Trypanosoma cruzi Nitrate reductase, putative (Tc00.1047053507019.20)

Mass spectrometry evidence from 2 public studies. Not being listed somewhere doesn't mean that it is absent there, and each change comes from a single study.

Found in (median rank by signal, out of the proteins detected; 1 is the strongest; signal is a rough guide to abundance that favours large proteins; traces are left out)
- epimastigotes	#560 of 7500 (1 study)
- trypomastigotes	#1300 of 3400 (1 study)
- cultured cells	#1300 of 1900 (1 study)